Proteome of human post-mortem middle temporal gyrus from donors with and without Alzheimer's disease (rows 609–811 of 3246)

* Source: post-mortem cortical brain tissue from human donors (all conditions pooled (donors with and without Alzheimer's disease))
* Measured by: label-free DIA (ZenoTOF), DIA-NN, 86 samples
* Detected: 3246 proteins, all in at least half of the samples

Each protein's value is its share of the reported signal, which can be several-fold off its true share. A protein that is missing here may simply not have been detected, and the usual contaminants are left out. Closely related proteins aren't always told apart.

Small ribosomal subunit protein eS25 (RPS25): 240 ppm; Apolipoprotein D (APOD): 240 ppm; Four and a half LIM domains protein 1 (FHL1): 240 ppm; Intercellular adhesion molecule 5 (ICAM5): 240 ppm; NADH dehydrogenase [ubiquinone] 1 alpha subcomplex subunit 8 (NDUFA8): 240 ppm; Transforming protein RhoA (RHOA): 240 ppm; Stathmin (STMN1): 240 ppm; Small ribosomal subunit protein uS3 (RPS3): 240 ppm; Cofilin-2 (CFL2): 240 ppm; Neuronal cell adhesion molecule (NRCAM): 240 ppm; Actin nucleation-promoting factor WASL (WASL): 240 ppm; Pyruvate dehydrogenase protein X component, mitochondrial (PDHX): 240 ppm; Nascent polypeptide-associated complex subunit alpha, muscle-specific form (NACA): 240 ppm; Small ribosomal subunit protein uS4 (RPS9): 240 ppm.
Obg-like ATPase 1 (OLA1): 240 ppm; Protein kinase C gamma type (PRKCG): 240 ppm; Copine-3 (CPNE3): 240 ppm; Mitochondrial import receptor subunit TOM70 (TOMM70): 230 ppm; Serine/threonine-protein phosphatase 2A 55 kDa regulatory subunit B alpha isoform (PPP2R2A): 230 ppm; Aldo-keto reductase family 1 member A1 (AKR1A1): 230 ppm; Cullin-3 (CUL3): 230 ppm; Vacuolar protein sorting-associated protein 26B (VPS26B): 230 ppm; Small ribosomal subunit protein uS15 (RPS13): 230 ppm; Adenylate kinase 4, mitochondrial (AK4): 230 ppm; Alpha-1-syntrophin (SNTA1): 230 ppm; Protein kinase C beta type (PRKCB): 230 ppm; Ubiquitin-like protein NEDD8 (NEDD8): 230 ppm; Dematin (DMTN): 230 ppm.
Serine/threonine-protein phosphatase 2A catalytic subunit beta isoform (PPP2CB): 230 ppm; Mitochondrial glutamate carrier 1 (SLC25A22): 230 ppm; Cytoplasmic dynein 1 light intermediate chain 2 (DYNC1LI2): 230 ppm; LIM and SH3 domain protein 1 (LASP1): 230 ppm; Neuroblast differentiation-associated protein AHNAK (AHNAK): 230 ppm; Actin-related protein 2 (ACTR2): 230 ppm; Calmodulin-regulated spectrin-associated protein 3 (CAMSAP3): 230 ppm; 2-iminobutanoate/2-iminopropanoate deaminase (RIDA): 230 ppm; Glucose 1,6-bisphosphate synthase (PGM2L1): 230 ppm; Ras-related protein Rab-2A (RAB2A): 230 ppm; X-ray repair cross-complementing protein 6 (XRCC6): 230 ppm; Actin-related protein 2/3 complex subunit 1A (ARPC1A): 230 ppm; Ras-related protein Rap-2a (RAP2A): 230 ppm; Large ribosomal subunit protein eL22 (RPL22): 220 ppm.
Synapsin-3 (SYN3): 220 ppm; Prostaglandin-H2 D-isomerase (PTGDS): 220 ppm; Drebrin (DBN1): 220 ppm; Prostaglandin E synthase 2 (PTGES2): 220 ppm; Dynein light chain 1, cytoplasmic (DYNLL1): 220 ppm; Pyrroline-5-carboxylate reductase 3 (PYCR3): 220 ppm, seen in 84 of 86; Electron transfer flavoprotein subunit beta (ETFB): 220 ppm; BTB/POZ domain-containing protein KCTD12 (KCTD12): 220 ppm; Myosin-9 (MYH9): 220 ppm; C-1-tetrahydrofolate synthase, cytoplasmic (MTHFD1): 220 ppm; Glycerol-3-phosphate dehydrogenase 1-like protein (GPD1L): 220 ppm; X-ray repair cross-complementing protein 5 (XRCC5): 220 ppm; Synaptopodin (SYNPO): 220 ppm; Platelet-activating factor acetylhydrolase IB subunit alpha1 (PAFAH1B3): 220 ppm.
Phospholipid hydroperoxide glutathione peroxidase GPX4 (GPX4): 220 ppm; PHD finger protein 24 (PHF24): 220 ppm; Sodium/potassium-transporting ATPase subunit alpha-2 (ATP1A2): 220 ppm; Tubulin-folding cofactor B (TBCB): 220 ppm; Cytochrome c oxidase subunit 7A2-like, mitochondrial (COX7A2L): 220 ppm; Immunoglobulin lambda constant 2 (IGLC2): 220 ppm; Phenylalanine--tRNA ligase beta subunit (FARSB): 220 ppm; Fructosamine-3-kinase (FN3K): 220 ppm; Synaptic vesicle glycoprotein 2A (SV2A): 220 ppm; Cell cycle exit and neuronal differentiation protein 1 (CEND1): 220 ppm; Lon protease homolog, mitochondrial (LONP1): 220 ppm; Calcium/calmodulin-dependent protein kinase type 1D (CAMK1D): 210 ppm; Aldehyde dehydrogenase X, mitochondrial (ALDH1B1): 210 ppm, seen in 81 of 86; Large ribosomal subunit protein uL6 (RPL9): 210 ppm.
Mitochondrial import inner membrane translocase subunit Tim9 (TIMM9): 210 ppm; Sorting nexin-3 (SNX3): 210 ppm; Large ribosomal subunit protein uL23 (RPL23A): 210 ppm; Proteasome subunit beta type-6 (PSMB6): 210 ppm; ATP-citrate synthase (ACLY): 210 ppm; Nucleosome assembly protein 1-like 4 (NAP1L4): 210 ppm; Translationally-controlled tumor protein (TPT1): 210 ppm; N-terminal EF-hand calcium-binding protein 2 (NECAB2): 210 ppm; Dynein light chain roadblock-type 1 (DYNLRB1): 210 ppm; Coactosin-like protein (COTL1): 210 ppm; Large ribosomal subunit protein eL31 (RPL31): 210 ppm; Myosin regulatory light chain 12B (MYL12B): 210 ppm; Pyruvate carboxylase, mitochondrial (PC): 210 ppm; Vacuolar protein sorting-associated protein 26A (VPS26A): 210 ppm.
Nucleoside diphosphate kinase B (NME2): 210 ppm; Annexin A2 (ANXA2): 210 ppm; Elongin-C (ELOC): 210 ppm; PRA1 family protein 3 (ARL6IP5): 200 ppm; Plasma membrane calcium-transporting ATPase 1 (ATP2B1): 200 ppm; Heterogeneous nuclear ribonucleoprotein L (HNRNPL): 200 ppm; Small ribosomal subunit protein RACK1 (RACK1): 200 ppm; Phosphoserine aminotransferase (PSAT1): 200 ppm; Nuclear transport factor 2 (NUTF2): 200 ppm; Protein phosphatase 1 regulatory subunit 7 (PPP1R7): 200 ppm; Heterogeneous nuclear ribonucleoprotein H3 (HNRNPH3): 200 ppm; Tropomyosin alpha-3 chain (TPM3): 200 ppm; Lipoamide acyltransferase component of branched-chain alpha-keto acid dehydrogenase complex, mitochondrial (DBT): 200 ppm; NADP-dependent malic enzyme (ME1): 200 ppm.
BTB/POZ domain-containing protein KCTD8 (KCTD8): 200 ppm, seen in 85 of 86; Immunoglobulin heavy constant gamma 2 (IGHG2): 200 ppm; Peroxisomal multifunctional enzyme type 2 (HSD17B4): 200 ppm; Small ribosomal subunit protein eS12 (RPS12): 200 ppm; Uncharacterized protein KIAA0513 (KIAA0513): 200 ppm; Membrane-associated progesterone receptor component 1 (PGRMC1): 200 ppm; Vesicular glutamate transporter 1 (SLC17A7): 200 ppm; Phenylalanine--tRNA ligase alpha subunit (FARSA): 200 ppm; Large ribosomal subunit protein uL1 (RPL10A): 200 ppm; D-beta-hydroxybutyrate dehydrogenase, mitochondrial (BDH1): 200 ppm; Small ribosomal subunit protein uS10 (RPS20): 200 ppm; Protein lin-7 homolog A (LIN7A): 200 ppm; NAD(P) transhydrogenase, mitochondrial (NNT): 200 ppm; Spectrin beta chain, non-erythrocytic 2 (SPTBN2): 200 ppm.
Flotillin-1 (FLOT1): 200 ppm; Platelet-activating factor acetylhydrolase IB subunit alpha2 (PAFAH1B2): 200 ppm; Nucleosome assembly protein 1-like 5 (NAP1L5): 200 ppm; Serine/arginine-rich splicing factor 7 (SRSF7): 200 ppm; Serine/threonine-protein phosphatase PP1-beta catalytic subunit (PPP1CB): 200 ppm; Programmed cell death 6-interacting protein (PDCD6IP): 190 ppm; Endoplasmic reticulum resident protein 29 (ERP29): 190 ppm; Myotubularin-related protein 5 (SBF1): 190 ppm; Small ribosomal subunit protein uS13 (RPS18): 190 ppm; Serine/threonine-protein phosphatase 2B catalytic subunit beta isoform (PPP3CB): 190 ppm; Unconventional myosin-Va (MYO5A): 190 ppm; 3-hydroxyacyl-CoA dehydrogenase type-2 (HSD17B10): 190 ppm; Hsc70-interacting protein (ST13): 190 ppm; Sarcoplasmic/endoplasmic reticulum calcium ATPase 2 (ATP2A2): 190 ppm.
Synaptic vesicle membrane protein VAT-1 homolog (VAT1): 190 ppm; NADH dehydrogenase [ubiquinone] 1 beta subcomplex subunit 1 (NDUFB1): 190 ppm; ATPase family AAA domain-containing protein 3A (ATAD3A): 190 ppm; Lambda-crystallin homolog (CRYL1): 190 ppm; Fatty acid synthase (FASN): 190 ppm; Histidine--tRNA ligase, cytoplasmic (HARS1): 190 ppm; Ubiquitin carboxyl-terminal hydrolase 14 (USP14): 190 ppm; Lamin-B2 (LMNB2): 190 ppm; Glycogen phosphorylase, muscle form (PYGM): 190 ppm; Amino acid transporter heavy chain SLC3A2 (SLC3A2): 190 ppm; NEDD8-conjugating enzyme Ubc12 (UBE2M): 190 ppm; Single-stranded DNA-binding protein, mitochondrial (SSBP1): 190 ppm; Importin subunit beta-1 (KPNB1): 190 ppm; Kinesin light chain 1 (KLC1): 190 ppm.
Kinesin heavy chain isoform 5C (KIF5C): 190 ppm; TOM1-like protein 2 (TOM1L2): 190 ppm; Talin-2 (TLN2): 190 ppm; Elongation factor G, mitochondrial (GFM1): 190 ppm; Homer protein homolog 1 (HOMER1): 190 ppm; Stomatin (STOM): 190 ppm, seen in 79 of 86; Glutathione peroxidase 1 (GPX1): 190 ppm; Large ribosomal subunit protein uL10 (RPLP0): 190 ppm; Myelin P2 protein (PMP2): 190 ppm; Small ribosomal subunit protein eS1 (RPS3A): 190 ppm; Chronophin (PDXP): 180 ppm; Hyaluronan and proteoglycan link protein 1 (HAPLN1): 180 ppm; Large ribosomal subunit protein uL5 (RPL11): 180 ppm; Large ribosomal subunit protein eL24 (RPL24): 180 ppm.
Alpha-aminoadipic semialdehyde dehydrogenase (ALDH7A1): 180 ppm; Protein S100-A13 (S100A13): 180 ppm; Transmembrane emp24 domain-containing protein 10 (TMED10): 180 ppm, seen in 84 of 86; Protein PALS2 (PALS2): 180 ppm; Proteasome subunit alpha type-6 (PSMA6): 180 ppm; Solute carrier family 12 member 5 (SLC12A5): 180 ppm; Arfaptin-1 (ARFIP1): 180 ppm; Ubiquitin-conjugating enzyme E2 L3 (UBE2L3): 180 ppm; Band 4.1-like protein 2 (EPB41L2): 180 ppm; Cytoplasmic dynein 1 intermediate chain 2 (DYNC1I2): 180 ppm; Microtubule-associated protein RP/EB family member 1 (MAPRE1): 180 ppm; LanC-like protein 2 (LANCL2): 180 ppm; Elongin-B (ELOB): 180 ppm; Activator of 90 kDa heat shock protein ATPase homolog 1 (AHSA1): 180 ppm.
TSC22 domain family protein 1 (TSC22D1): 180 ppm; ADP-ribosylation factor-like protein 8B (ARL8B): 180 ppm; Glyceraldehyde-3-phosphate dehydrogenase, testis-specific (GAPDHS): 180 ppm; Regulator of G-protein signaling 7 (RGS7): 180 ppm; Chitinase domain-containing protein 1 (CHID1): 180 ppm; Calpain small subunit 1 (CAPNS1): 180 ppm; Large ribosomal subunit protein uL2 (RPL8): 180 ppm; 4-trimethylaminobutyraldehyde dehydrogenase (ALDH9A1): 180 ppm; Bifunctional purine biosynthesis protein ATIC (ATIC): 180 ppm; C-terminal-binding protein 1 (CTBP1): 170 ppm; Gamma-aminobutyric acid receptor subunit alpha-1 (GABRA1): 170 ppm, seen in 71 of 86; Probable ATP-dependent RNA helicase DDX17 (DDX17): 170 ppm; Rho-associated protein kinase 2 (ROCK2): 170 ppm; Phosphatidylinositol 5-phosphate 4-kinase type-2 gamma (PIP4K2C): 170 ppm.
Ras/Rap GTPase-activating protein SynGAP (SYNGAP1): 170 ppm; Ganglioside-induced differentiation-associated protein 1 (GDAP1): 170 ppm; Large ribosomal subunit protein eL33 (RPL35A): 170 ppm; Calnexin (CANX): 170 ppm; Large ribosomal subunit protein eL36 (RPL36): 170 ppm; Guanine nucleotide-binding protein G(z) subunit alpha (GNAZ): 170 ppm; Ras-related protein Rab-3C (RAB3C): 170 ppm; Vacuolar protein sorting-associated protein 29 (VPS29): 170 ppm; Epoxide hydrolase 1 (EPHX1): 170 ppm; ATP-dependent 6-phosphofructokinase, liver type (PFKL): 170 ppm; Interleukin enhancer-binding factor 3 (ILF3): 170 ppm; Large ribosomal subunit protein P2 (RPLP2): 170 ppm; Putative hydrolase DDAH2 (DDAH2): 170 ppm; Ribose-phosphate pyrophosphokinase 1 (PRPS1): 170 ppm.
Synaptic vesicle glycoprotein 2B (SV2B): 170 ppm, seen in 84 of 86; Small ribosomal subunit protein eS4, X isoform (RPS4X): 170 ppm; Phosphofurin acidic cluster sorting protein 1 (PACS1): 170 ppm; UPF0696 protein C11orf68 (C11orf68): 170 ppm, seen in 81 of 86; Signal recognition particle 9 kDa protein (SRP9): 170 ppm; Eukaryotic translation initiation factor 5 (EIF5): 170 ppm; 26S proteasome regulatory subunit 7 (PSMC2): 170 ppm.